Ifi207 Interferon activated gene 207, Mus musculus [D3Z2E7]

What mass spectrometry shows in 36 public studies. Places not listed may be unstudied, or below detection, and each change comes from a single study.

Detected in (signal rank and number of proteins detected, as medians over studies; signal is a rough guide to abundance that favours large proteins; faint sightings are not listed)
- liver sinusoidal endothelial cells | no. 870 of 6500 (1 study)
- immortalized bone marrow-derived macrophages | no. 720 of 3200 (2 studies, 640 to 800)
- bone marrow monocytes | no. 1000 of 4100 (1 study)
- osteoclasts | no. 1100 of 3400 (1 study)
- splenic red pulp macrophages | no. 1600 of 6400 (1 study)
- immortalized macrophages | no. 900 of 1900 (1 study)
- preosteoclasts | no. 1600 of 5600 (1 study)
- blood myeloid cells | no. 1800 of 6000 (1 study)
- liver endothelial cells | no. 1500 of 4100 (1 study)
- dorsal root ganglion macrophages | no. 1000 of 1900 (1 study)
- RAW264.7 cells (Mus musculus with Streptococcus suis) | no. 1300 of 2800 (1 study)
- peritoneal macrophages | no. 2100 of 6800 (1 study)
- Hoxb8-derived macrophages | no. 1700 of 4300 (1 study)
- bone marrow-derived macrophages | no. 1900 of 4900 (4 studies, 1400 to 2200)
- IMG microglial cells | no. 2800 of 7700 (2 studies, 2700 to 3000)
- gonadal white adipocytes | no. 3200 of 7600 (1 study)
- peritoneal exudate cells | no. 2600 of 4700 (1 study)
- spleen | no. 3500 of 6600 (3 studies, 3000 to 5500)
- CD8+ T cells | no. 3900 of 7700 (1 study)
- bone marrow inflammatory monocytes | no. 3700 of 6700 (1 study)
- pancreas | no. 4400 of 7900 (1 study)
- lung | no. 6800 of 9700 (1 study)

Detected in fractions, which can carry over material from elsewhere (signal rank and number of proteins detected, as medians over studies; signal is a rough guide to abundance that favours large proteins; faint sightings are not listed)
- J774 macrophages, light membranes | no. 880 of 3100 (1 study)

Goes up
- GATA-2 -77 enhancer mutant vs wild type, in FACS-sorted blood progenitor cells from mice: 2.2× (n=3)
- LPS (24 h) vs untreated, in wild type cells, in immortalized adult-derived mouse microglial (IMG) cells: 2× (n=3)
- LPS (24 h) vs untreated, in Kdm5b knockout cells, in immortalized adult-derived mouse microglial (IMG) cells: 2× (n=3)
- Slc6a6 (TauT) knockout vs wild type, in Lin-negative leukemia stem cells sorted from spleens of leukemic mice: 3.2× (n=5)
- CDAHFD vs regular chow, in liver of mice: 2.6× (n=6)
- hepatocyte Tsc1 knockout with RagA GTP vs wild type, in livers of adult female mice after 24 h fasting: 1.5× (n=4)
- bleomycin-induced fibrosis at day 28 vs healthy day 0, in lung tissue of mice: 2.2× (n=4)
- cerulein-induced acute pancreatitis vs sham, in pancreas of mice: 3.2× (n=6)
- LPS vs untreated, in ROSA control knockout cells, in RAW264.7-Dox-Cas9 mouse macrophage cells with Cas9 induced by doxycycline: 3.1× (n=3)
- 4 weeks vs 1 week of age, in spleen of C57BL/6J mice: 2.4× (n=10)

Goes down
- LPS (10 ng/ml, 24 h) vs untreated, in bone marrow-derived macrophages differentiated in vitro with M-CSF from C57BL/6J mice: 1.7× (n=4)
- chronic inflammation vs control, in CD11b-low precursors, in Ly6C-high CD11b-low monocytes (homeostatic osteoclast precursors) sorted from bone marrow of mice: 1.9× (n=4)
- LPS (100 ng/ml, 24 h) vs untrained, in macrophages differentiated in culture from mouse Hoxb8 progenitors with M-CSF: 1.5× (n=4)
- poly(I:C) (10 µg/ml, 24 h) vs untrained, in macrophages differentiated in culture from mouse Hoxb8 progenitors with M-CSF: 1.9× (n=4)

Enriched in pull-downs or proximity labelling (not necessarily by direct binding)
- anti-PER2 immunoprecipitation vs IgG control, wild-type extract, in immunoprecipitates from liver nuclear extracts of mice: 5.4× (n=2)
- anti-PER2 immunoprecipitation from wild-type vs Per1/2 knockout extract, in immunoprecipitates from liver nuclear extracts of mice: quantified only in PER2 IP wild-type (n=2)

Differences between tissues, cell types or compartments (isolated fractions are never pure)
- CD11b-high vs CD11b-low precursors, both from control mice, in Mus musculus bone marrow monocytes: 2.7× higher (n=4)